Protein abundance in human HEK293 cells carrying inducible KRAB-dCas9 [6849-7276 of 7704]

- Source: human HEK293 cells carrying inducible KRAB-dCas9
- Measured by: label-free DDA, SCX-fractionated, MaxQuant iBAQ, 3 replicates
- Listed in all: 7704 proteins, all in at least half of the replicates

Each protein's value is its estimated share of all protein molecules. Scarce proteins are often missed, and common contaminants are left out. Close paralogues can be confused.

rank,gene name,name,share (ppm)
6849,POMT2,Protein O-mannosyl-transferase 2,0.94
6850,PHYH,"Phytanoyl-CoA dioxygenase, peroxisomal",0.93
6851,ITPRID2,Protein ITPRID2,0.93
6852,PICK1,PRKCA-binding protein,0.93
6853,KLHL22,Kelch-like protein 22,0.92
6854,ZMYND11,Zinc finger MYND domain-containing protein 11,0.92
6855,DONSON,Protein downstream neighbor of Son,0.92
6856,B3GALT6,"Beta-1,3-galactosyltransferase 6",0.92
6857,ITSN2,Intersectin-2,0.92
6858,PTPRS,Receptor-type tyrosine-protein phosphatase S,0.92
6859,CAMSAP1,Calmodulin-regulated spectrin-associated protein 1,0.92
6860,CLUAP1,Clusterin-associated protein 1,0.92
6861,NEO1,Neogenin,0.92
6862,ASNSD1,Asparagine synthetase domain-containing protein 1,0.91
6863,CACHD1,VWFA and cache domain-containing protein 1,0.91
6864,MMP14,Matrix metalloproteinase-14,0.91
6865,PPM1L,Protein phosphatase 1L,0.91
6866,RFWD3,E3 ubiquitin-protein ligase RFWD3,0.91
6867,METTL9,Protein-L-histidine N-pros-methyltransferase,0.91
6868,BRF1,Transcription factor IIIB 90 kDa subunit,0.91
6869,DEAF1,Deformed epidermal autoregulatory factor 1 homolog,0.91
6870,CDC25A,M-phase inducer phosphatase 1,0.9
6871,DCLK1,Serine/threonine-protein kinase DCLK1,0.9
6872,CASTOR2,Cytosolic arginine sensor for mTORC1 subunit 2,0.9
6873,ANOS1,Anosmin-1,0.9
6874,RAD54L,DNA repair and recombination protein RAD54-like,0.9
6875,PDSS1,All trans-polyprenyl-diphosphate synthase PDSS1,0.9
6876,DAPK3,Death-associated protein kinase 3,0.9
6877,PLEKHA3,Pleckstrin homology domain-containing family A member 3,0.9
6878,UBXN2B,UBX domain-containing protein 2B,0.9
6879,ADAM15,Disintegrin and metalloproteinase domain-containing protein 15,0.9
6880,JADE3,Protein Jade-3,0.9
6881,GAS1,Growth arrest-specific protein 1,0.9
6882,TARS3,"Threonine--tRNA ligase 2, cytoplasmic",0.9
6883,PAM,Peptidyl-glycine alpha-amidating monooxygenase,0.89
6884,NLRX1,NLR family member X1,0.89
6885,DYNC2I1,Cytoplasmic dynein 2 intermediate chain 1,0.89
6886,SVIL,Supervillin,0.89
6887,ZER1,Protein zer-1 homolog,0.89
6888,LRCH1,Leucine-rich repeat and calponin homology domain-containing protein 1,0.89
6889,RAI1,Retinoic acid-induced protein 1,0.89
6890,OSBPL10,Oxysterol-binding protein-related protein 10,0.88
6891,PHF19,PHD finger protein 19,0.88
6892,TBC1D22B,TBC1 domain family member 22B,0.88
6893,NCOA4,Nuclear receptor coactivator 4,0.88
6894,TPST2,Protein-tyrosine sulfotransferase 2,0.88
6895,ZNF106,Zinc finger protein 106,0.88
6896,TRAF3IP2,E3 ubiquitin ligase TRAF3IP2,0.88
6897,CNKSR1,Connector enhancer of kinase suppressor of ras 1,0.88
6898,FBXO33,F-box only protein 33,0.87
6899,FKRP,Ribitol 5-phosphate transferase FKRP,0.87
6900,TBC1D2B,TBC1 domain family member 2B,0.87
6901,ZBTB3,Zinc finger and BTB domain-containing protein 3,0.87
6902,MMADHC,Cobalamin trafficking protein CblD,0.87
6903,ADARB1,Double-stranded RNA-specific editase 1,0.87
6904,ZNF398,Zinc finger protein 398,0.87
6905,ZBTB34,Zinc finger and BTB domain-containing protein 34,0.86
6906,PHKA2,"Phosphorylase b kinase regulatory subunit alpha, liver isoform",0.86
6907,RCBTB1,RCC1 and BTB domain-containing protein 1,0.86
6908,CEP170B,Centrosomal protein of 170 kDa protein B,0.86
6909,TCF7L2,Transcription factor 7-like 2,0.86
6910,GLI2,Zinc finger protein GLI2,0.86
6911,ARSK,Arylsulfatase K,0.86
6912,FOXRED2,FAD-dependent oxidoreductase domain-containing protein 2,0.85
6913,PIAS3,E3 SUMO-protein ligase PIAS3,0.85
6914,AP4M1,AP-4 complex subunit mu-1,0.85
6915,ZFP62,Zinc finger protein 62 homolog,0.85
6916,PRKG1,cGMP-dependent protein kinase 1,0.85
6917,UBTD2,Ubiquitin domain-containing protein 2,0.85
6918,LGR4,Leucine-rich repeat-containing G-protein coupled receptor 4,0.85
6919,STARD3,StAR-related lipid transfer protein 3,0.85
6920,DENND5A,DENN domain-containing protein 5A,0.85
6921,REST,RE1-silencing transcription factor,0.85
6922,ITPRIPL1,"Inositol 1,4,5-trisphosphate receptor-interacting protein-like 1",0.85
6923,CCDC18,Coiled-coil domain-containing protein 18,0.85
6924,BBS4,BBSome complex member BBS4,0.85
6925,DNAJC6,Auxilin,0.85
6926,RHPN2/RHPN2P1,Rhophilin-2,0.85
6927,AP4B1,AP-4 complex subunit beta-1,0.85
6928,RUNX1T1,Protein CBFA2T1,0.84
6929,CHST12,Carbohydrate sulfotransferase 12,0.84
6930,ZNF142,Zinc finger protein 142,0.84
6931,ASAP2,"Arf-GAP with SH3 domain, ANK repeat and PH domain-containing protein 2",0.84
6932,KDM5A,Lysine-specific demethylase 5A,0.84
6933,SLC25A29,Mitochondrial basic amino acids transporter,0.84
6934,CRAT,Carnitine O-acetyltransferase,0.84
6935,JMJD4,2-oxoglutarate and iron-dependent oxygenase JMJD4,0.84
6936,SNX21,Sorting nexin-21,0.84
6937,PRMT2,Protein arginine N-methyltransferase 2,0.84
6938,GALNT6,Polypeptide N-acetylgalactosaminyltransferase 6,0.84
6939,PIK3CA,"Phosphatidylinositol 4,5-bisphosphate 3-kinase catalytic subunit alpha isoform",0.83
6940,DENND4C,DENN domain-containing protein 4C,0.83
6941,KLHL4,Kelch-like protein 4,0.83
6942,AMN1,Protein AMN1 homolog,0.83
6943,UCK1,Uridine-cytidine kinase 1,0.83
6944,KLHDC10,Kelch domain-containing protein 10,0.83
6945,ZNF358,Zinc finger protein 358,0.83
6946,TAFAZZIN,Tafazzin,0.83
6947,PDLIM4,PDZ and LIM domain protein 4,0.83
6948,TNRC6C,Trinucleotide repeat-containing gene 6C protein,0.83
6949,COL2A1,Collagen alpha-1(II) chain,0.83
6950,MIGA1,Mitoguardin 1,0.83
6951,PHC1,Polyhomeotic-like protein 1,0.82
6952,HSPBAP1,HSPB1-associated protein 1,0.82
6953,MUTYH,Adenine DNA glycosylase,0.82
6954,DPY19L3,Protein C-mannosyl-transferase DPY19L3,0.82
6955,ZCCHC7,Zinc finger CCHC domain-containing protein 7,0.82
6956,IGSF3,Immunoglobulin superfamily member 3,0.81
6957,BMP2K,BMP-2-inducible protein kinase,0.81
6958,SPIRE1,Protein spire homolog 1,0.81
6959,N4BP2L2,NEDD4-binding protein 2-like 2,0.81
6960,MAML1,Mastermind-like protein 1,0.81
6961,ZBTB1,Zinc finger and BTB domain-containing protein 1,0.81
6962,VPS8,Vacuolar protein sorting-associated protein 8 homolog,0.81
6963,ATAD2B,ATPase family AAA domain-containing protein 2B,0.81
6964,ARID4A,AT-rich interactive domain-containing protein 4A,0.81
6965,PRR14,Proline-rich protein 14,0.81
6966,MBOAT2,Membrane-bound glycerophospholipid O-acyltransferase 2,0.8
6967,ZNF66,Zinc finger protein 66,0.8
6968,RNF168,E3 ubiquitin-protein ligase RNF168,0.8
6969,EPHB4,Ephrin type-B receptor 4,0.8
6970,HOOK1,Protein Hook homolog 1,0.8
6971,CENPN,Centromere protein N,0.8
6972,SLC25A40,Mitochondrial glutathione transporter SLC25A40,0.8
6973,ERO1B,ERO1-like protein beta,0.8
6974,LRRC8A,Volume-regulated anion channel subunit LRRC8A,0.79
6975,RRAS,Ras-related protein R-Ras,0.79
6976,TSKU,Tsukushi,0.79
6977,DUSP7,Dual specificity protein phosphatase 7,0.79
6978,CAMSAP3,Calmodulin-regulated spectrin-associated protein 3,0.79
6979,TBC1D10A,TBC1 domain family member 10A,0.79
6980,EML3,Echinoderm microtubule-associated protein-like 3,0.79
6981,NUDT8,Mitochondrial coenzyme A diphosphatase NUDT8,0.79
6982,ALDH1L2,Mitochondrial 10-formyltetrahydrofolate dehydrogenase,0.79
6983,ST6GAL1,"Beta-galactoside alpha-2,6-sialyltransferase 1",0.79
6984,AP5M1,AP-5 complex subunit mu-1,0.79
6985,FAAP100,Fanconi anemia core complex-associated protein 100,0.79
6986,TFAP2D,Transcription factor AP-2-delta,0.79
6987,CNST,Consortin,0.78
6988,GMIP,GEM-interacting protein,0.78
6989,B4GALT7,"Beta-1,4-galactosyltransferase 7",0.78
6990,LRCH4,Leucine-rich repeat and calponin homology domain-containing protein 4,0.78
6991,NKIRAS1,NF-kappa-B inhibitor-interacting Ras-like protein 1,0.78
6992,MGAT5,"Alpha-1,6-mannosylglycoprotein 6-beta-N-acetylglucosaminyltransferase A",0.78
6993,CCNYL1,Cyclin-Y-like protein 1,0.78
6994,THBS1,Thrombospondin-1,0.78
6995,DNMBP,Dynamin-binding protein,0.78
6996,RAB39B,Ras-related protein Rab-39B,0.78
6997,GPR50,Melatonin-related receptor,0.78
6998,CDK13,Cyclin-dependent kinase 13,0.78
6999,CABIN1,Calcineurin-binding protein cabin-1,0.78
7000,GEN1,Flap endonuclease GEN homolog 1,0.78
7001,MADD,MAP kinase-activating death domain protein,0.78
7002,PLCH1,"1-phosphatidylinositol 4,5-bisphosphate phosphodiesterase eta-1",0.78
7003,CECR2,Chromatin remodeling regulator CECR2,0.78
7004,WDR62,WD repeat-containing protein 62,0.77
7005,PRODH,"Proline dehydrogenase 1, mitochondrial",0.77
7006,ZNF70,Zinc finger protein 70,0.77
7007,PTPRA,Receptor-type tyrosine-protein phosphatase alpha,0.77
7008,TYK2,Non-receptor tyrosine-protein kinase TYK2,0.77
7009,ZMIZ1,Zinc finger MIZ domain-containing protein 1,0.77
7010,RASGRF2,Ras-specific guanine nucleotide-releasing factor 2,0.77
7011,SLC25A51/SLC25A52,Mitochondrial nicotinamide adenine dinucleotide transporter SLC25A51,0.77
7012,GRID2,"Glutamate receptor ionotropic, delta-2",0.77
7013,GRIP1,Glutamate receptor-interacting protein 1,0.76
7014,ZNF618,Zinc finger protein 618,0.76
7015,RAB25,Ras-related protein Rab-25,0.76
7016,DNAJC30,"DnaJ homolog subfamily C member 30, mitochondrial",0.76
7017,MSL3,MSL complex subunit 3,0.76
7018,NPAT,Protein NPAT,0.76
7019,SYT6,Synaptotagmin-6,0.76
7020,BSCL2,Seipin,0.76
7021,AXIN1,Axin-1,0.76
7022,SERPING1,Plasma protease C1 inhibitor,0.76
7023,SLC26A2,Sulfate transporter,0.75
7024,TRIM14,Tripartite motif-containing protein 14,0.75
7025,FAM234B,Protein FAM234B,0.75
7026,CCP110,Centriolar coiled-coil protein of 110 kDa,0.75
7027,CDR2L,Cerebellar degeneration-related protein 2-like,0.75
7028,TJP3,Tight junction protein ZO-3,0.75
7029,SLC25A16,Solute carrier family 25 member 16,0.75
7030,BBS2,BBSome complex member BBS2,0.75
7031,AGRN,Agrin,0.74
7032,ZSWIM8,Zinc finger SWIM domain-containing protein 8,0.74
7033,ZNF737,Zinc finger protein 737,0.74
7034,SIK3,Serine/threonine-protein kinase SIK3,0.74
7035,PLCG2,"1-phosphatidylinositol 4,5-bisphosphate phosphodiesterase gamma-2",0.74
7036,DTX3L,E3 ubiquitin-protein ligase DTX3L,0.74
7037,SAMD4A,Protein Smaug homolog 1,0.74
7038,ANKRD50,Ankyrin repeat domain-containing protein 50,0.74
7039,KATNBL1,KATNB1-like protein 1,0.74
7040,NCOA3,Nuclear receptor coactivator 3,0.74
7041,HDAC5,Histone deacetylase 5,0.74
7042,FOXP4,Forkhead box protein P4,0.74
7043,IFT70B/IFT70A,Intraflagellar transport protein 70B,0.73
7044,LRRCC1,Leucine-rich repeat and coiled-coil domain-containing protein 1,0.73
7045,ATG2B,Autophagy-related protein 2 homolog B,0.73
7046,CASP8AP2,CASP8-associated protein 2,0.73
7047,ZNF292,Zinc finger protein 292,0.73
7048,ATP2A3,Sarcoplasmic/endoplasmic reticulum calcium ATPase 3,0.73
7049,SALL3,Sal-like protein 3,0.73
7050,KIF18A,Kinesin-like protein KIF18A,0.73
7051,HMGCR,3-hydroxy-3-methylglutaryl-coenzyme A reductase,0.73
7052,UACA,Uveal autoantigen with coiled-coil domains and ankyrin repeats,0.73
7053,SLITRK5,SLIT and NTRK-like protein 5,0.72
7054,POGK,Pogo transposable element with KRAB domain,0.72
7055,MYO10,Unconventional myosin-X,0.72
7056,ITGA2,Integrin alpha-2,0.72
7057,ZNF765,Zinc finger protein 765,0.72
7058,AKAP11,A-kinase anchor protein 11,0.72
7059,GPCPD1,Glycerophosphocholine phosphodiesterase GPCPD1,0.72
7060,PWWP3A,PWWP domain-containing DNA repair factor 3A,0.72
7061,B4GALT4,"Beta-1,4-galactosyltransferase 4",0.72
7062,SIN3B,Paired amphipathic helix protein Sin3b,0.72
7063,SPICE1,Spindle and centriole-associated protein 1,0.72
7064,MMP15,Matrix metalloproteinase-15,0.72
7065,SUV39H1,Histone-lysine N-methyltransferase SUV39H1,0.72
7066,SMCR8,Guanine nucleotide exchange protein SMCR8,0.72
7067,RPS6KC1,Ribosomal protein S6 kinase delta-1,0.72
7068,COQ8B,"Atypical kinase COQ8B, mitochondrial",0.72
7069,ZNF770,Zinc finger protein 770,0.72
7070,ZNF8,Zinc finger protein 8,0.72
7071,AMOT,Angiomotin,0.72
7072,FAM53C,Protein FAM53C,0.72
7073,HS6ST2,Heparan-sulfate 6-O-sulfotransferase 2,0.72
7074,SARAF,Store-operated calcium entry-associated regulatory factor,0.71
7075,SORBS1,Sorbin and SH3 domain-containing protein 1,0.71
7076,PPP1R13L,RelA-associated inhibitor,0.71
7077,FBXL8,F-box/LRR-repeat protein 8,0.71
7078,OPHN1,Oligophrenin-1,0.71
7079,RAP1GAP2,Rap1 GTPase-activating protein 2,0.71
7080,PASK,PAS domain-containing serine/threonine-protein kinase,0.71
7081,WHR1,Winged helix repair factor 1,0.71
7082,PAFAH2,"Platelet-activating factor acetylhydrolase 2, cytoplasmic",0.71
7083,LRIF1,Ligand-dependent nuclear receptor-interacting factor 1,0.71
7084,TATDN2,3'-5' RNA nuclease TATDN2,0.71
7085,EPHA1,Ephrin type-A receptor 1,0.71
7086,YY1AP1,YY1-associated protein 1,0.71
7087,COLEC12,Collectin-12,0.71
7088,YJU2B,Probable splicing factor YJU2B,0.7
7089,TEDC1,Tubulin epsilon and delta complex protein 1,0.7
7090,SCAI,Protein SCAI,0.7
7091,EEPD1,Endonuclease/exonuclease/phosphatase family domain-containing protein 1,0.7
7092,NKTR,NK-tumor recognition protein,0.7
7093,PRPF40B,Pre-mRNA-processing factor 40 homolog B,0.69
7094,PLEKHG4B,Pleckstrin homology domain-containing family G member 4B,0.69
7095,PMEL,Melanocyte protein PMEL,0.69
7096,MTRF1,"Peptide chain release factor 1, mitochondrial",0.69
7097,NAV1,Neuron navigator 1,0.69
7098,TRIM21,E3 ubiquitin-protein ligase TRIM21,0.69
7099,IFT172,Intraflagellar transport protein 172 homolog,0.69
7100,WDR20,WD repeat-containing protein 20,0.69
7101,EPHA3,Ephrin type-A receptor 3,0.69
7102,KIF1C,Kinesin-like protein KIF1C,0.68
7103,TRPS1,Zinc finger transcription factor Trps1,0.68
7104,ABCD4,Lysosomal cobalamin transporter ABCD4,0.68
7105,ADAMTS1,A disintegrin and metalloproteinase with thrombospondin motifs 1,0.68
7106,GAB1,GRB2-associated-binding protein 1,0.68
7107,SH3PXD2A,SH3 and PX domain-containing protein 2A,0.68
7108,NAB1,NGFI-A-binding protein 1,0.68
7109,COCH,Cochlin,0.68
7110,STK32C,Serine/threonine-protein kinase 32C,0.68
7111,IGSF8,Immunoglobulin superfamily member 8,0.67
7112,ZNF845,Zinc finger protein 845,0.67
7113,MVB12B,Multivesicular body subunit 12B,0.67
7114,ZNF587B,Zinc finger protein 587B,0.67
7115,DAB2IP,Disabled homolog 2-interacting protein,0.67
7116,TBX15/TBX18,T-box transcription factor TBX15,0.66
7117,MTMR10,Myotubularin-related protein 10,0.66
7118,ARHGEF26,Rho guanine nucleotide exchange factor 26,0.66
7119,RNF111,E3 ubiquitin-protein ligase Arkadia,0.66
7120,KBTBD11,Kelch repeat and BTB domain-containing protein 11,0.66
7121,PPL,Periplakin,0.66
7122,MAP2,Microtubule-associated protein 2,0.65
7123,DOCK4,Dedicator of cytokinesis protein 4,0.65
7124,NFATC4,"Nuclear factor of activated T-cells, cytoplasmic 4",0.65
7125,INSR,Insulin receptor,0.65
7126,PEX26,Peroxisome assembly protein 26,0.65
7127,LRAT,Lecithin retinol acyltransferase,0.65
7128,STX2,Syntaxin-2,0.65
7129,CPT1C,Palmitoyl thioesterase CPT1C,0.65
7130,GNPTAB,N-acetylglucosamine-1-phosphotransferase subunits alpha/beta,0.65
7131,BLTP3A,Bridge-like lipid transfer protein family member 3A,0.65
7132,DEPDC1,DEP domain-containing protein 1A,0.65
7133,MOXD1,DBH-like monooxygenase protein 1,0.65
7134,ATP11A,Phospholipid-transporting ATPase IH,0.64
7135,PGPEP1,Pyroglutamyl-peptidase 1,0.64
7136,TASOR2,Protein TASOR 2,0.64
7137,PRR11,Proline-rich protein 11,0.64
7138,ZFPM1,Zinc finger protein ZFPM1,0.64
7139,LZTR1,Leucine-zipper-like transcriptional regulator 1,0.64
7140,SENP1,Sentrin-specific protease 1,0.64
7141,KIF5A,Kinesin heavy chain isoform 5A,0.63
7142,MLLT10,Protein AF-10,0.63
7143,HYCC2,Hyccin 2,0.63
7144,THBS4,Thrombospondin-4,0.63
7145,ZFYVE9,Zinc finger FYVE domain-containing protein 9,0.63
7146,HPS5,BLOC-2 complex member HPS5,0.63
7147,STMN3,Stathmin-3,0.63
7148,ARHGEF16,Rho guanine nucleotide exchange factor 16,0.63
7149,RFX3,Transcription factor RFX3,0.63
7150,SNX14,Sorting nexin-14,0.63
7151,ZNF696,Zinc finger protein 696,0.62
7152,ACOX3,Peroxisomal acyl-coenzyme A oxidase 3,0.62
7153,CTIF,CBP80/20-dependent translation initiation factor,0.62
7154,ASXL2,Putative Polycomb group protein ASXL2,0.62
7155,SNX13,Sorting nexin-13,0.62
7156,ARHGAP11A,Rho GTPase-activating protein 11A,0.62
7157,FOXG1,Forkhead box protein G1,0.62
7158,CLTCL1,Clathrin heavy chain 2,0.62
7159,CCDC8,Coiled-coil domain-containing protein 8,0.62
7160,TUBGCP6,Gamma-tubulin complex component 6,0.61
7161,DIP2A,Disco-interacting protein 2 homolog A,0.61
7162,NECTIN1,Nectin-1,0.61
7163,PLXNA2,Plexin-A2,0.61
7164,ARRB1,Beta-arrestin-1,0.61
7165,SYNJ1,Synaptojanin-1,0.61
7166,PMS2,Mismatch repair endonuclease PMS2,0.61
7167,ICE1,Little elongation complex subunit 1,0.61
7168,WDFY2,WD repeat and FYVE domain-containing protein 2,0.61
7169,ACTN3,Alpha-actinin-3,0.6
7170,LRP1,Prolow-density lipoprotein receptor-related protein 1,0.6
7171,ABR,Active breakpoint cluster region-related protein,0.6
7172,NOTCH3,Neurogenic locus notch homolog protein 3,0.6
7173,FEM1B,Protein fem-1 homolog B,0.6
7174,TRAIP,E3 ubiquitin-protein ligase TRAIP,0.6
7175,ZNF268,Zinc finger protein 268,0.6
7176,SERINC5,Serine incorporator 5,0.59
7177,TTC3,E3 ubiquitin-protein ligase TTC3,0.59
7178,ATAD5,ATPase family AAA domain-containing protein 5,0.59
7179,BRF2,Transcription factor IIIB 50 kDa subunit,0.59
7180,GRHL2,Grainyhead-like protein 2 homolog,0.59
7181,POLR2M,DNA-directed RNA polymerase II subunit GRINL1A,0.59
7182,ITGB2,Integrin beta-2,0.59
7183,DTX2,Probable E3 ubiquitin-protein ligase DTX2,0.59
7184,CNTROB,Centrobin,0.59
7185,BRIP1,Fanconi anemia group J protein,0.59
7186,STON2,Stonin-2,0.58
7187,NRCAM,Neuronal cell adhesion molecule,0.58
7188,BRCA1,Breast cancer type 1 susceptibility protein,0.58
7189,KHNYN,Protein KHNYN,0.58
7190,GPC3,Glypican-3,0.58
7191,ACADL,"Long-chain specific acyl-CoA dehydrogenase, mitochondrial",0.58
7192,ZNF185,Zinc finger protein 185,0.58
7193,ACVR1,Activin receptor type-1,0.58
7194,PLEKHG4,Puratrophin-1,0.58
7195,RIGI,Antiviral innate immune response receptor RIG-I,0.57
7196,USP54,Ubiquitin carboxyl-terminal hydrolase 54,0.57
7197,PRDM15,PR domain zinc finger protein 15,0.57
7198,PLEKHA8,Pleckstrin homology domain-containing family A member 8,0.57
7199,COBLL1,Cordon-bleu protein-like 1,0.57
7200,UBR3,E3 ubiquitin-protein ligase UBR3,0.57
7201,ROBO1,Roundabout homolog 1,0.57
7202,ADAT1,tRNA-specific adenosine deaminase 1,0.57
7203,DSTYK,Dual serine/threonine and tyrosine protein kinase,0.57
7204,KIZ,Centrosomal protein kizuna,0.57
7205,CIC,Protein capicua homolog,0.57
7206,MCC,Colorectal mutant cancer protein,0.57
7207,HELB,DNA helicase B,0.57
7208,FBXO38,F-box only protein 38,0.56
7209,TRAM2,Translocating chain-associated membrane protein 2,0.56
7210,DNM1,Dynamin-1,0.56
7211,BLTP3B,Bridge-like lipid transfer protein family member 3B,0.56
7212,INVS,Inversin,0.56
7213,CLSTN1,Calsyntenin-1,0.56
7214,TXNIP,Thioredoxin-interacting protein,0.56
7215,RNF213,E3 ubiquitin-protein ligase RNF213,0.56
7216,RBAK,RB-associated KRAB zinc finger protein,0.56
7217,ACSF2,"Medium-chain acyl-CoA ligase ACSF2, mitochondrial",0.56
7218,SMURF1,E3 ubiquitin-protein ligase SMURF1,0.56
7219,STON1,Stonin-1,0.56
7220,TAOK3,Serine/threonine-protein kinase TAO3,0.56
7221,LRRC14,Leucine-rich repeat-containing protein 14,0.56
7222,MIPOL1,Mirror-image polydactyly gene 1 protein,0.56
7223,COL18A1,Collagen alpha-1(XVIII) chain,0.55
7224,ZSWIM1,Zinc finger SWIM domain-containing protein 1,0.55
7225,APOL2,Apolipoprotein L2,0.55
7226,SREBF2,Sterol regulatory element-binding protein 2,0.55
7227,C9orf72,Guanine nucleotide exchange factor C9orf72,0.55
7228,BBS9,Protein PTHB1,0.55
7229,MINDY2,Ubiquitin carboxyl-terminal hydrolase MINDY-2,0.55
7230,KICS2,KICSTOR subunit 2,0.55
7231,AFAP1,Actin filament-associated protein 1,0.55
7232,CDS1,Phosphatidate cytidylyltransferase 1,0.54
7233,APPBP2,Amyloid protein-binding protein 2,0.54
7234,DMWD,Dystrophia myotonica WD repeat-containing protein,0.54
7235,ARHGEF11,Rho guanine nucleotide exchange factor 11,0.54
7236,CEP192,Centrosomal protein of 192 kDa,0.54
7237,RAB11FIP2,Rab11 family-interacting protein 2,0.54
7238,KANSL1,KAT8 regulatory NSL complex subunit 1,0.54
7239,WASHC2C,WASH complex subunit 2C,0.54
7240,CEP128,Centrosomal protein of 128 kDa,0.53
7241,RET,Proto-oncogene tyrosine-protein kinase receptor Ret,0.53
7242,PTPRK,Receptor-type tyrosine-protein phosphatase kappa,0.53
7243,VPS54,Vacuolar protein sorting-associated protein 54,0.53
7244,FN1,Fibronectin,0.53
7245,KIF16B,Kinesin-like protein KIF16B,0.53
7246,DTNA,Dystrobrevin alpha,0.52
7247,KCTD20,BTB/POZ domain-containing protein KCTD20,0.52
7248,MED13,Mediator of RNA polymerase II transcription subunit 13,0.52
7249,MYO5C,Unconventional myosin-Vc,0.52
7250,SFMBT2,Scm-like with four MBT domains protein 2,0.52
7251,TRIM9,E3 ubiquitin-protein ligase TRIM9,0.52
7252,SYNJ2,Synaptojanin-2,0.52
7253,GPC6,Glypican-6,0.52
7254,GATM,"Glycine amidinotransferase, mitochondrial",0.52
7255,ARHGAP29,Rho GTPase-activating protein 29,0.51
7256,RC3H2,Roquin-2,0.51
7257,TICRR,Treslin,0.51
7258,CADM4,Cell adhesion molecule 4,0.51
7259,NDRG4,Protein NDRG4,0.51
7260,SNAPC3,snRNA-activating protein complex subunit 3,0.51
7261,PRDM14,PR domain zinc finger protein 14,0.51
7262,SEC61A2,Protein transport protein Sec61 subunit alpha isoform 2,0.5
7263,PER1,Period circadian protein homolog 1,0.5
7264,NRP2,Neuropilin-2,0.5
7265,HCFC2,Host cell factor 2,0.5
7266,EIF4E3,Eukaryotic translation initiation factor 4E type 3,0.5
7267,DEF8,Differentially expressed in FDCP 8 homolog,0.5
7268,IFT122,Intraflagellar transport protein 122 homolog,0.5
7269,ANKRD27,Ankyrin repeat domain-containing protein 27,0.5
7270,ZNF711,Zinc finger protein 711,0.5
7271,ZNF892,Zinc finger protein 892,0.5
7272,ZRANB1,Ubiquitin thioesterase ZRANB1,0.5
7273,PEAK1,Inactive tyrosine-protein kinase PEAK1,0.5
7274,ZBTB44,Zinc finger and BTB domain-containing protein 44,0.5
7275,ODF2,Outer dense fiber protein 2,0.5
7276,LARGE2,Xylosyl- and glucuronyltransferase LARGE2,0.49